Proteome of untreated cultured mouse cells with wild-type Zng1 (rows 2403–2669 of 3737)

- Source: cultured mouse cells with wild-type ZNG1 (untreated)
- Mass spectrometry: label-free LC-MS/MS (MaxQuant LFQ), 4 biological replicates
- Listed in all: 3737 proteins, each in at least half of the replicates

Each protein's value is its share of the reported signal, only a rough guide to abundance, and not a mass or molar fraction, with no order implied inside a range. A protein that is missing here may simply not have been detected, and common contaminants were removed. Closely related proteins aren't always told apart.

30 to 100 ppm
gene,protein
Abcc3,ATP-binding cassette sub-family C member 3
Abcf3,ATP-binding cassette sub-family F member 3
Abitram,Protein Abitram
Adnp,Activity-dependent neuroprotector homeobox protein
Adpgk,ADP-dependent glucokinase
Aif1l,Allograft inflammatory factor 1-like
Ak3,"GTP:AMP phosphotransferase AK3, mitochondrial"
Ak6,Adenylate kinase isoenzyme 6
Akt1s1,Proline-rich AKT1 substrate 1
Ankrd28,Serine/threonine-protein phosphatase 6 regulatory ankyrin repeat subunit A
Ano6,Anoctamin-6
Aqr,RNA helicase aquarius
Arhgef16,Rho guanine nucleotide exchange factor 16
Arl2,ADP-ribosylation factor-like protein 2
Armc10,Armadillo repeat-containing protein 10
Arpc1a,Actin-related protein 2/3 complex subunit 1A
Arpc5l,Actin-related protein 2/3 complex subunit 5-like protein
Arpp19,cAMP-regulated phosphoprotein 19
Atp5me,"ATP synthase F(0) complex subunit e, mitochondrial"
Atp6v0a1,V-type proton ATPase 116 kDa subunit a 1
Atp6v1d,V-type proton ATPase subunit D
Babam1,BRISC and BRCA1-A complex member 1
Bms1,"BMS1 homolog, ribosome assembly protein (Yeast)"
Brox,BRO1 domain-containing protein BROX
Btaf1,B-TFIID TATA-box binding protein associated factor 1
Ca2,Carbonic anhydrase 2
Camk2g,Calcium/calmodulin-dependent protein kinase type II subunit gamma
Ccdc43,Coiled-coil domain-containing protein 43
Ccdc86,Coiled-coil domain-containing protein 86
Ccnk,Cyclin-K
Cd81,CD81 antigen
Cd82,CD82 antigen
Cdc42se2,CDC42 small effector protein 2
Cdh2,Cadherin-2
Cep55,Centrosomal protein of 55 kDa
Cfap36,Cilia- and flagella-associated protein 36
Chd3,Chromodomain helicase DNA binding protein 3
Chmp1a,Charged multivesicular body protein 1a
Chmp5,Charged multivesicular body protein 5
Cip2a,Protein CIP2A
Ckap4,Cytoskeleton-associated protein 4
Cmtr1,Cap-specific mRNA (nucleoside-2'-O-)-methyltransferase 1
Cnot11,CCR4-NOT transcription complex subunit 11
Coasy,Bifunctional coenzyme A synthase
Commd2,COMM domain-containing protein 2
Cpt2,"Carnitine O-palmitoyltransferase 2, mitochondrial"
Crybg1,Crystallin beta-gamma domain containing 1
Cryzl1,Quinone oxidoreductase-like protein 1
Csnk2a2,Casein kinase II subunit alpha'
Cwc22,Pre-mRNA-splicing factor CWC22 homolog
Dab2,Disabled homolog 2
Dck,Deoxycytidine kinase
Ddah2,Putative hydrolase DDAH2
Ddx24,ATP-dependent RNA helicase DDX24
Dhx37,DEAH (Asp-Glu-Ala-His) box polypeptide 37
Diaph1,Protein diaphanous homolog 1
Diaph3,Protein diaphanous homolog 3
Dimt1,Dimethyladenosine transferase
Dlg1,Disks large homolog 1
Dlgap4,Disks large-associated protein 4
Dnaaf10,Dynein axonemal assembly factor 10
Dnaja3,"DnaJ homolog subfamily A member 3, mitochondrial"
Dnajb4,DnaJ homolog subfamily B member 4
Dnajb6,DnaJ homolog subfamily B member 6
Dnajc13,DnaJ heat shock protein family (Hsp40) member C13
Dph6,Diphthine--ammonia ligase
Dpm1,Dolichol-phosphate mannosyltransferase subunit 1
Dus3l,tRNA-dihydrouridine(47) synthase [NAD(P)(+)]-like
Dusp14,Dual specificity protein phosphatase 14
Eefsec,Selenocysteine-specific elongation factor
Eif1ad,Probable RNA-binding protein EIF1AD
Eif2d,Eukaryotic translation initiation factor 2D
Eif2s3y,"Eukaryotic translation initiation factor 2 subunit 3, Y-linked"
Eif4a2,Eukaryotic initiation factor 4A-II
Emc4,ER membrane protein complex subunit 4
Epb41l5,Band 4.1-like protein 5
Eri1,3'-5' exoribonuclease 1
Erlec1,Endoplasmic reticulum lectin 1
Esf1,ESF1 homolog
Exoc2,Exocyst complex component 2
Faf1,FAS-associated factor 1
Fam177a1,Protein FAM177A1
Fcho2,F-BAR domain only protein 2
Fermt1,Fermitin family homolog 1
Fnta,Protein farnesyltransferase/geranylgeranyltransferase type-1 subunit alpha
Frmd8,FERM domain-containing protein 8
Galnt3,Polypeptide N-acetylgalactosaminyltransferase 3
Gatad2a,Transcriptional repressor p66 alpha
Gba1,Lysosomal acid glucosylceramidase
Gclc,Glutamate--cysteine ligase catalytic subunit
Gmds,"GDP-mannose 4,6 dehydratase"
Gmppa,Mannose-1-phosphate guanylyltransferase regulatory subunit alpha
Gpaa1,GPI-anchor transamidase component GPAA1
Gpd1l,Glycerol-3-phosphate dehydrogenase 1-like protein
Grb7,Growth factor receptor-bound protein 7
Gss,Glutathione synthetase
Gtf2e1,General transcription factor IIE subunit 1
Gvin1,Interferon-induced very large GTPase 1
Hagh,"Hydroxyacylglutathione hydrolase, mitochondrial"
Haus3,HAUS augmin-like complex subunit 3
Hdac7,Histone deacetylase 7
Hirip3,HIRA-interacting protein 3
Hnrnpdl,Heterogeneous nuclear ribonucleoprotein D-like
Hs1bp3,HCLS1-binding protein 3
Hspbap1,HSPB1-associated protein 1
Hypk,Huntingtin-interacting protein K
Ints4,Integrator complex subunit 4
Irf2bp2,Interferon regulatory factor 2-binding protein 2
Ivns1abp,Influenza virus NS1A-binding protein homolog
Kdm2a,Lysine-specific demethylase 2A
Klc3,Kinesin light chain 3
Kpna1,Importin subunit alpha-5
L1cam,Neural cell adhesion molecule L1
Lamb3,Laminin subunit beta-3
Larp4b,La-related protein 4B
Larp7,La-related protein 7
Leo1,RNA polymerase-associated protein LEO1
Lig3,DNA ligase 3
Lin7c,Protein lin-7 homolog C
Lrpap1,Alpha-2-macroglobulin receptor-associated protein
LRWD1,Leucine-rich repeat and WD repeat-containing protein 1
Ltn1,E3 ubiquitin-protein ligase listerin
Ltv1,Protein LTV1 homolog
Maff,Transcription factor MafF
Marchf5,E3 ubiquitin-protein ligase MARCHF5
Mdp1,Magnesium-dependent phosphatase 1
Mettl13,eEF1A lysine and N-terminal methyltransferase
Mettl26,Methyltransferase-like 26
Mfap1b/Mfap1a,Microfibrillar-associated protein 1B
Mia3,Transport and Golgi organization protein 1 homolog
Mms19,MMS19 nucleotide excision repair protein homolog
Morc2a,ATPase MORC2A
Morf4l1,Mortality factor 4-like protein 1
Mrpl15,Large ribosomal subunit protein uL15m
Mrpl21,Large ribosomal subunit protein bL21m
Mrpl22,Large ribosomal subunit protein uL22m
Mrpl50,Large ribosomal subunit protein mL50
Mrpl53,Large ribosomal subunit protein mL53
Mrpl55,Large ribosomal subunit protein mL55
Mrpl9,Large ribosomal subunit protein bL9m
Mrps10,Small ribosomal subunit protein uS10m
Mrps18b,Small ribosomal subunit protein mS40
Mrps6,Small ribosomal subunit protein bS6m
Myadm,Myeloid-associated differentiation marker
Nanp,N-acylneuraminate-9-phosphatase
Napg,Gamma-soluble NSF attachment protein
Ncbp2,Nuclear cap-binding protein subunit 2
Nectin2,Nectin-2
Nemf,Ribosome quality control complex subunit NEMF
Nosip,Nitric oxide synthase-interacting protein
Nqo1,NAD(P)H dehydrogenase [quinone] 1
Nsa2,Ribosome biogenesis protein NSA2 homolog
Nudt9,"ADP-ribose pyrophosphatase, mitochondrial"
Nup188,Nucleoporin NUP188
Oga,Protein O-GlcNAcase
Ormdl2,ORM1-like protein 2
Otud6b,Deubiquitinase OTUD6B
Ovca2,Esterase OVCA2
Parvb,Beta-parvin
Pcyox1,Prenylcysteine oxidase 1
Pdk3,"[Pyruvate dehydrogenase (acetyl-transferring)] kinase isozyme 3, mitochondrial"
Pex14,Peroxisomal membrane protein PEX14
Pgpep1,Pyroglutamyl-peptidase 1
Pip4p2,"Type 2 phosphatidylinositol 4,5-bisphosphate 4-phosphatase"
Plcb3,"1-phosphatidylinositol 4,5-bisphosphate phosphodiesterase beta-3"
Plod2,"Procollagen-lysine,2-oxoglutarate 5-dioxygenase 2"
Pofut1,GDP-fucose protein O-fucosyltransferase 1
Pola2,DNA polymerase alpha subunit B
Pold3,DNA polymerase delta subunit 3
Polr2e,"DNA-directed RNA polymerases I, II, and III subunit RPABC1"
Polr2g,DNA-directed RNA polymerase II subunit RPB7
Ppcs,Phosphopantothenate--cysteine ligase
Ppfibp1,Liprin-beta-1
Ppig,Peptidyl-prolyl cis-trans isomerase G
Ppip5k2,Inositol hexakisphosphate and diphosphoinositol-pentakisphosphate kinase 2
Ppm1b,Protein phosphatase 1B
Prpf38b,Pre-mRNA-splicing factor 38B
Ptp4a2,Protein tyrosine phosphatase type IVA 2
Ptpn2,Tyrosine-protein phosphatase non-receptor type 2
Pwp2,Periodic tryptophan protein 2 homolog
Qtrt1,Queuine tRNA-ribosyltransferase catalytic subunit 1
Rab35,Ras-related protein Rab-35
Rabep2,Rab GTPase-binding effector protein 2
Rbbp6,E3 ubiquitin-protein ligase RBBP6
Rbm27,RNA-binding protein 27
Rbm28,RNA-binding protein 28
Reep6,Receptor expression-enhancing protein 6
Rhot1,Mitochondrial Rho GTPase 1
Ric8a,Chaperone Ric-8A
Rnf40,E3 ubiquitin-protein ligase BRE1B
Rpl7l1,Large ribosomal subunit protein uL30-like 1
Rraga/Rragb,Ras-related GTP-binding protein A
Rrp7a,Ribosomal RNA-processing protein 7 homolog A
Rrs1,Ribosome biogenesis regulatory protein homolog
Rsu1,Ras suppressor protein 1
Rwdd4,RWD domain-containing protein 4
Sbno1,Protein strawberry notch homolog 1
Sdf2,Stromal cell-derived factor 2
Sdhc,"Succinate dehydrogenase cytochrome b560 subunit, mitochondrial"
Septin8,Septin-8
Setd3,Actin-histidine N-methyltransferase
Sh3bgrl,Adapter Sh3bgrl
Sh3glb2,Endophilin-B2
Shc1,SHC-transforming protein 1
Sin3a,Paired amphipathic helix protein Sin3a
Skic2,Superkiller complex protein 2
Skic3,Superkiller complex protein 3
Slc27a2,Long-chain fatty acid transport protein 2
Slirp,"SRA stem-loop-interacting RNA-binding protein, mitochondrial"
Sltm,SAFB-like transcription modulator
Smpd4,Sphingomyelin phosphodiesterase 4
Snrpc,U1 small nuclear ribonucleoprotein C
Snx6,Sorting nexin-6
Spag9,C-Jun-amino-terminal kinase-interacting protein 4
Sptlc1,Serine palmitoyltransferase 1
Srp19,Signal recognition particle 19 kDa protein
Srsf9,Serine/arginine-rich splicing factor 9
Stat1,Signal transducer and activator of transcription 1
Stk3,Serine/threonine-protein kinase 3
Strbp,Spermatid perinuclear RNA-binding protein
Strn4,Striatin-4
Stx8,Syntaxin-8
Surf2,Surfeit locus protein 2
Suz12,Polycomb protein Suz12
Swap70,Switch-associated protein 70
Taok1,Serine/threonine-protein kinase TAO1
Tbc1d2,TBC1 domain family member 2A
Tbc1d9b,TBC1 domain family member 9B
Tbl2,Transducin beta-like protein 2
Thoc5,THO complex subunit 5 homolog
Thumpd3,tRNA (guanine(6)-N(2))-methyltransferase THUMP3
Tigar,"Fructose-2,6-bisphosphatase TIGAR"
Timeless,Protein timeless homolog
Tkfc,Triokinase/FMN cyclase
Tmbim6,Bax inhibitor 1
Tmem14c,Transmembrane protein 14C
Tmem87a,Transmembrane protein 87A
Tor1aip2,Torsin-1A-interacting protein 2
Tprn,Taperin
Tradd,Tumor necrosis factor receptor type 1-associated DEATH domain protein
Tram1,Translocating chain-associated membrane protein 1
Trappc4,Trafficking protein particle complex subunit 4
Trim33,E3 ubiquitin-protein ligase TRIM33
Trmt61a,tRNA (adenine(58)-N(1))-methyltransferase catalytic subunit TRMT61A
Ttc27,Tetratricopeptide repeat protein 27
Ttc39b,Tetratricopeptide repeat protein 39B
Ube2r2,Ubiquitin-conjugating enzyme E2 R2
Ube3a,Ubiquitin-protein ligase E3A
Ufc1,Ubiquitin-fold modifier-conjugating enzyme 1
Ufsp2,Ufm1-specific protease 2
Uqcc1,Ubiquinol-cytochrome c reductase complex assembly factor 1
Usp15,Ubiquitin carboxyl-terminal hydrolase 15
Vma21,Vacuolar ATPase assembly integral membrane protein Vma21
Vma22,Vacuolar ATPase assembly protein VMA22
Vps53,Vacuolar protein sorting-associated protein 53 homolog
Vwa5a,von Willebrand factor A domain-containing protein 5A
Washc2,WASH complex subunit 2
Wdhd1,WD repeat and HMG-box DNA-binding protein 1
Wdr82,WD repeat-containing protein 82
Wfs1,Wolframin
Xpo4,Exportin-4
Xrcc1,DNA repair protein XRCC1
Xrcc5,X-ray repair cross-complementing protein 5
Xrcc6,X-ray repair cross-complementing protein 6
Zfpl1,Zinc finger protein-like 1
Zfr,Zinc finger RNA-binding protein
Znf185,Zinc finger protein 185